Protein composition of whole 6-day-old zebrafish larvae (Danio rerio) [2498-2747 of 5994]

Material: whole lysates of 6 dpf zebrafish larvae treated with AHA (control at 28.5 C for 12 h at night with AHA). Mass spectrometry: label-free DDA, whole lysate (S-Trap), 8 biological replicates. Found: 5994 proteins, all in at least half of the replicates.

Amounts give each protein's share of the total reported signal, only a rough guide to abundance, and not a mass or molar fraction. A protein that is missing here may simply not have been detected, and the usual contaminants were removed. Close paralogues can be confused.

WD repeat domain 37 (fj52e09): 22 ppm; Neurocalcin-delta A (LOC115021194): 22 ppm; Leucine-rich repeat-containing 20 (zgc:103699): 21 ppm; WD repeat-containing protein 18 (wdr18): 21 ppm; UBX domain protein 6 (ubxd1): 21 ppm; NPL4 homolog, ubiquitin recognition factor (npl4): 21 ppm; Serine peptidase inhibitor, Kunitz type 1 a (spint1a): 21 ppm; Single stranded DNA-binding protein 4 (si:ch211-202n20.1): 21 ppm; Contactin-1a (cntn1a): 21 ppm; Protein FAM136A (fam136a): 21 ppm; Argonaute RISC component 1 (si:ch211-119n15.3): 21 ppm; Uncharacterized protein (tcerg1b): 21 ppm.
Polypyrimidine tract-binding protein 3 (ptbp3): 21 ppm; Prune exopolyphosphatase (prune): 21 ppm; Ubiquitin thioesterase (otub1l): 21 ppm; E4tf1-60 transcription factor (e4tf): 21 ppm; Carcinoembryonic antigen-related cell adhesion molecule 1 (si:ch211-213a13.1): 21 ppm; Dipeptidyl peptidase 4 (dpp4): 21 ppm; Complex I-B14.7 (zgc:66391): 21 ppm; Protein tyrosine phosphatase 4A3b (si:ch211-251p5.5): 21 ppm; Pleiotropic regulator 1 (plrg1): 21 ppm; Nucleolar and coiled-body phosphoprotein 1 (fd05f01): 21 ppm; Carbonic anhydrase (ca4a): 21 ppm; Gap junction alpha-1 protein (gja1): 21 ppm.
Claudin-7-B (cldn7b): 21 ppm; Calcium/calmodulin-dependent protein kinase (CAMK2Gb): 21 ppm, found in 7 of 8; Ankyrin 3b (ank3b): 21 ppm, found in 7 of 8; A kinase (PRKA) anchor protein 12a (akap12a): 21 ppm; Si:dkey-218f9.10 (si:dkey-218f9.10): 21 ppm, found in 7 of 8; Ribosome assembly factor mrt4 (mrto4): 21 ppm; Si:dkey-56m19.5 (si:dkey-56m19.5): 21 ppm; GAIP c-terminus interacting protein 1 (GIPC): 21 ppm; Coiled-coil domain-containing protein 47 (ccdc47): 21 ppm; Acyl-CoA thioesterase 20 (acot20): 21 ppm; ATP-dependent Clp protease proteolytic subunit (clpp): 21 ppm; RTF1 homolog, Paf1/RNA polymerase II complex component (rtf1): 21 ppm.
Doublecortin-like kinase 1b (dclk1b): 21 ppm; Charged multivesicular body protein 4c (chmp4c): 21 ppm; Uncharacterized protein isoform X2 (wu:fi17d03): 21 ppm; Neurexin-1a (nrxn1a): 21 ppm; Fatty acid-binding protein 3, muscle and heart (fabp3): 21 ppm; Microsomal glutathione S-transferase 3b (im:6905414): 21 ppm; Palm2 and akap2 fusion (palm2akap2): 21 ppm; Transcription elongation factor A (SII), 1 (tcea1): 21 ppm; Peptidyl-prolyl cis-trans isomerase (zgc:123245): 21 ppm; Poly(U)-specific endoribonuclease (braf): 21 ppm; Pre-B-cell leukemia homeobox 3a (pbx3.1): 21 ppm; Si:ch211-11k18.4 (si:ch211-11k18.4): 21 ppm.
Ependymin-like 1 (uo:ion005): 21 ppm, found in 7 of 8; Prostaglandin F2 receptor inhibitor (ptgfrna): 21 ppm; Acyl-coenzyme A oxidase (acox1): 21 ppm; Pumilio RNA-binding family member 1 (fb96a03): 21 ppm; Pre-mRNA-splicing factor RBM22 (rbm22): 21 ppm; Histone lysine demethylase PHF8 (phf8): 21 ppm; DnaJ heat shock protein family (Hsp40) member B11 (cb954): 21 ppm; Chloride intracellular channel protein (clic1): 21 ppm; Polypyrimidine tract-binding protein 2a (zgc:113074): 21 ppm; Catenin, beta-like 1 (zgc:77673): 21 ppm; Hedgehog acyltransferase-like, b (c3orf3b): 20 ppm; Peptidylprolyl isomerase (si:dz202l16.2): 20 ppm.
Heat shock cognate 70 (zgc:63663): 20 ppm; Monoglyceride lipase (MGLL): 20 ppm; Serine/threonine-protein kinase TOR (mtor): 20 ppm; Rae1 protein homolog (zgc:56449): 20 ppm; Dynactin 3 (P22) (wu:fc38g10): 20 ppm; GCS light chain (gclm): 20 ppm; Nuclear pore complex protein (si:dkey-27k7.3): 20 ppm; Polyamine deacetylase HDAC10 (hdac10): 20 ppm; Dihydroorotate dehydrogenase (quinone), mitochondrial (dhodh): 20 ppm; Nudix (nucleoside diphosphate-linked moiety X)-type motif 9 (fu33g07): 20 ppm; DNA helicase (si:ch211-196l7.5): 20 ppm; Si:dkeyp-73b11.8 (si:dkeyp-73b11.8): 20 ppm.
Microtubule-associated protein, RP/EB family, member 3a (zgc:114065): 20 ppm; Phosphatidylinositol-5-phosphate 4-kinase, type II, gamma a (pip4k2ca): 20 ppm; Aminoadipate aminotransferase (aadat): 20 ppm; Crystallin, beta A1a (cryba1a): 20 ppm; Biliverdin reductase A (blvra): 20 ppm; Cell division cycle 40 homolog (S. cerevisiae) (cdc40): 20 ppm; Protein CDV3 homolog (cdv3): 20 ppm; 5'-nucleotidase domain-containing 1 (nt5dc1): 20 ppm; ADP-ribosylation factor-like 1 (LOC109069517): 20 ppm; Mitochondrial ribosomal protein S36 (si:dkey-190g11.7): 20 ppm; Mitochondrial ribosomal protein L12 (im:6893415): 20 ppm; Eukaryotic translation initiation factor 1 (eif1): 20 ppm.
Integrin beta (itgb1b): 20 ppm; SR-related CTD-associated factor 4a (scaf4a): 20 ppm; Mitogen-activated protein kinase kinase 2 (map2k2): 20 ppm; Protein-tyrosine-phosphatase (ptpn1): 20 ppm; Adenosylhomocysteinase-like 1 (ahcyl1): 20 ppm; Geranylgeranyl diphosphate synthase 1 (fb05f09): 20 ppm; Regulator of G protein-signaling 7b (rgs7b): 20 ppm; Tryptophanyl-tRNA synthetase 1 (wars1): 20 ppm; Alpha-MPP (pmpca): 20 ppm; Ubiquitin-associated protein 2-like (ubap2l): 20 ppm; Monocarboxylate transporter 2 (zgc:165507): 20 ppm; Ureidopropionase, beta (upb1): 20 ppm.
Glycogen synthase kinase-3 beta (gsk3b): 20 ppm; HEAT repeat-containing protein 1 (heatr1): 20 ppm; Tbl1x receptor 1a (tbl1xr1a): 20 ppm; IK cytokine (wu:fb54c03): 20 ppm; Phosphatidate cytidylyltransferase (cds2): 20 ppm; U4/U6 small nuclear ribonucleoprotein Prp31 (prpf31): 20 ppm; Small monomeric GTPase (zgc:55558): 20 ppm; THO complex 1 (thoc1): 20 ppm; Nucleoporin 62-like (nup62l): 20 ppm; Synaptophysin-like 2a (sypl): 20 ppm; Malignant T-cell-amplified sequence (mcts1): 20 ppm; 3'-phosphoadenosine-5'-phosphosulfate synthase (papss2): 20 ppm.
Septin (sept5a): 20 ppm; GM2 ganglioside activator (zgc:110188): 20 ppm; Si:dkey-46i9.1 (si:dkey-46i9.1): 20 ppm; Tyrosine 3-hydroxylase (th): 20 ppm; LLGL scribble cell polarity complex component 2 (llgl2): 20 ppm; Family with sequence similarity 49 member A,-like (fam49a): 20 ppm; Myeloid-specific peroxidase (mpx): 20 ppm; Ribonuclease T2 (rnaset2): 20 ppm; Eukaryotic translation initiation factor 3 subunit J (eif3ja): 20 ppm; Lectin, mannose-binding 2-like b (lman2lb): 20 ppm; Vacuolar protein sorting 13 homolog C (vps13c): 20 ppm; Microtubule actin crosslinking factor 1a (macf1a): 19 ppm.
Sulfurtransferase (mpst): 19 ppm; Splicing factor 45 (zgc:55840): 19 ppm; Elastin microfibril interfacer 2b (emilin2b): 19 ppm; Small nuclear ribonucleoprotein Sm D3 (snrpd3): 19 ppm; Nuclear pore complex protein Nup85 (nup85): 19 ppm; Cathepsin C (ctsc): 19 ppm; Signal recognition particle receptor subunit beta (srprb): 19 ppm; Ubiquitin carboxyl-terminal hydrolase (usp10): 19 ppm; Serine/threonine-protein phosphatase (zgc:76940): 19 ppm; C19orf13-like protein (wu:fc55d12): 19 ppm; Junctophilin (cb454): 19 ppm, found in 7 of 8; Mitochondrial import receptor subunit TOM22 homolog (zgc:86742): 19 ppm.
Collagen type XI alpha-1b (COL11A1b): 19 ppm; NOVA alternative-splicing regulator 1 (si:ch211-222c22.9): 19 ppm; Argininosuccinate lyase (zgc:63532): 19 ppm; Serine/threonine-protein phosphatase PGAM5, mitochondrial (pgam5): 19 ppm; Spermine synthase (sms): 19 ppm; GATOR complex protein SEC13 (sec13l1): 19 ppm; Prefoldin subunit 4 (pfdn4): 19 ppm; Ubiquitin thioesterase OTU1 (yod1): 19 ppm; Sorting and assembly machinery component 50 homolog,-like (samm50l): 19 ppm; Homer scaffold protein 1b (homer1): 19 ppm; Target of myb1-like 2 membrane-trafficking protein (tom1l2): 19 ppm; Plasminogen receptor, C-terminal lysine transmembrane protein (zgc:110385): 19 ppm.
RAB1A, member RAS oncogene family a (si:ch73-131e21.5): 19 ppm; Thioredoxin 2 (zgc:77127): 19 ppm; GTP:AMP phosphotransferase AK3, mitochondrial (ak3l1): 19 ppm; Sepiapterin reductase (fj86h06): 19 ppm; FXYD domain-containing ion transport regulator (fxyd6l): 19 ppm; Phosphatase, orphan 2 (phospho2): 19 ppm; Tropomyosin 4b (tpm4b): 19 ppm; Dolichol-phosphate mannosyltransferase subunit 1 (zgc:101018): 19 ppm; UV excision repair protein RAD23 (rad23aa): 19 ppm; Peptidylprolyl isomerase (fkbp3): 19 ppm; Aquaporin 4 (si:ch211-192k9.1): 19 ppm; Epidermal growth factor receptor pathway substrate 15-like 1a (eps15l1a): 19 ppm.
Solute carrier family 2 member 1b (slc2a1b): 19 ppm; Prefoldin subunit 2 (im:6895552): 19 ppm; Intersectin 1 (SH3 domain protein) (itsn1): 19 ppm; si:ch211-132g1.3: 19 ppm, found in 7 of 8; Small nuclear ribonucleoprotein 40 (U5) (wdr57): 19 ppm; Nucleoporin 153 (fd23d09): 19 ppm; Nuclear receptor subfamily 2 group F member 1-A (nr2f1a): 19 ppm; Uncharacterized protein LOC565650 (zgc:174917): 19 ppm; Eukaryotic translation initiation factor 1B (eif1b): 19 ppm; Si:dkey-69o16.5 (si:dkey-69o16.5): 19 ppm; ADP-ribosylation factor 1 (arf1l): 19 ppm; Enhancer of mRNA-decapping protein 4 (edc4): 19 ppm.
Acyl-CoA dehydrogenase family, member 11 (acad11): 19 ppm; Sodium/potassium-transporting ATPase subunit beta (cb712): 19 ppm; ADP-ribosylation factor 1 (wu:fb33e02): 19 ppm; Arrb2b protein (arrb2): 19 ppm; Ester hydrolase C11orf54 homolog (zgc:85789): 19 ppm; Integrin beta (A0A2R8Q837): 19 ppm; Protein tweety homolog (ttyh1): 19 ppm; ATP-binding cassette, sub-family C (CFTR/MRP), member 1 (abcc1): 19 ppm; SH3 domain-containing 21 (zgc:123285): 19 ppm; Claudin (cldn10): 19 ppm; GABA(A) receptor-associated protein-like 2 (GABARAPL2): 18 ppm; Pfdn5 protein (wu:fa09c11): 18 ppm.
Methionine aminopeptidase 2 (metap2b): 18 ppm; Dynein, light chain, Tctex-type 3 (TCTE1L): 18 ppm; DNA topoisomerase (top3b): 18 ppm; Uncharacterized protein (A0A2R8QB14): 18 ppm; Casein kinase I isoform delta-A (csnk1da): 18 ppm; Si:dkey-84h14.2 (si:dkey-84h14.2): 18 ppm, found in 5 of 8; Cartilage oligomeric matrix protein (Tsp-4b): 18 ppm; Acyl-CoA dehydrogenase short/branched chain (LOC110437777): 18 ppm; Pumilio homolog 3 (pum3): 18 ppm; Ubiquinol-cytochrome c reductase complex assembly factor 1 (uqcc1): 18 ppm; Vacuolar protein sorting-associated protein 26B (wu:fb49d07): 18 ppm; Complexin 4a (CPLX4a): 18 ppm.
RNA helicase (ddx3): 18 ppm; Metalloendopeptidase (npsnl): 18 ppm; Si:dkey-105h12.2 (si:dkey-105h12.2): 18 ppm; Protein disulfide-isomerase (pdia8): 18 ppm; Lysine-specific histone demethylase (kdm1a): 18 ppm; Guanylate kinase (zgc:86776): 18 ppm; Polynucleotide adenylyltransferase (papolb): 18 ppm; AT-rich interactive domain 1Ab (SWI-like) (arid1ab): 18 ppm; zgc:101858: 18 ppm; ER membrane protein complex subunit 2 (emc2): 18 ppm; Transporter (slc6a19a): 18 ppm; Fascin (fscn1b): 18 ppm.
SWI/SNF-related matrix-associated actin-dependent regulator of chromatin subfamily B member 1 (smarcb1b): 18 ppm; Apolipoprotein C-I (apoc1l): 18 ppm; Hepatoma-derived growth factor-related protein 2 (hdgfl2): 18 ppm; CXXC motif containing zinc binding protein (si:ch211-284b7.3): 18 ppm; Solute carrier family 35 member C2 (slc35c2): 18 ppm; Crooked neck pre-mRNA-splicing factor 1 (zgc:55327): 18 ppm; Integrin, alpha 1 (itga1): 18 ppm; Serine/threonine-protein phosphatase (ppp3cb): 18 ppm; Glycoprotein (transmembrane) nmb (gpnmb): 18 ppm; Early endosome antigen 1 (eea1): 18 ppm; DR1-associated protein 1 (negative cofactor 2 alpha) (fb26e10): 18 ppm; Ataxin 2-like (wu:fc31f08): 18 ppm.
Synaptotagmin VIa (syt6a): 18 ppm, found in 7 of 8; Pyridoxal kinase (cb1056): 18 ppm; Ribosomal protein L7-like 1 (wu:fb54e11): 18 ppm; MOB kinase activator 1A (mob1a): 18 ppm; Tubulin-specific chaperone A (zgc:56262): 18 ppm; Uncharacterized protein LOC406683 (g3bp2b): 18 ppm; Crystallin, zeta (quinone reductase) (wu:fq09a05): 18 ppm; Clathrin interactor 1 (clint1a): 18 ppm; zgc:100918: 18 ppm; Beta-carotene oxygenase 1 (bco1): 18 ppm; LUC7-like 3 pre-mRNA-splicing factor (luc7l3): 18 ppm; Component 3 of promoter of RISC (id:ibd2900): 18 ppm.
Uncharacterized protein (A0A2R8RJQ6): 18 ppm; Serine/threonine kinase receptor-associated protein (zgc:56677): 18 ppm; IQ motif and Sec7 domain ArfGEF 1b (iqsec1b): 18 ppm; Ectonucleotide pyrophosphatase/phosphodiesterase 1 (si:ch211-142e24.2): 18 ppm; Serine/threonine-protein phosphatase 2A activator (fc23d07): 18 ppm; Heme oxygenase (si:dkey-44g23.7): 18 ppm; Cathepsin B (CTSB): 18 ppm; Tetraspanin-36 (tspan36): 18 ppm; EBF transcription factor 3a (ebf3): 17 ppm; RNA-binding motif protein 15 (rbm15): 17 ppm; U1 small nuclear ribonucleoprotein C (snrpc): 17 ppm; 60S ribosomal protein L9 (ab02c03): 17 ppm.
Dihydropyrimidinase (dpys): 17 ppm; TRAF-interacting protein with FHA domain-containing protein A (tifa): 17 ppm; POF1B actin-binding protein (pof1b): 17 ppm; Ribose-5-phosphate isomerase (rpia): 17 ppm; Epsin 2 (epn2): 17 ppm; Ectonucleoside triphosphate diphosphohydrolase 1 (zgc:100819): 17 ppm; Striated muscle-enriched protein kinase b (spegb): 17 ppm; Very-long-chain 3-oxoacyl-CoA reductase-B (hsd17b12b): 17 ppm; SEC63 homolog, protein translocation regulator (sec63): 17 ppm; Cysteine desulfurase, mitochondrial (fb50g03): 17 ppm.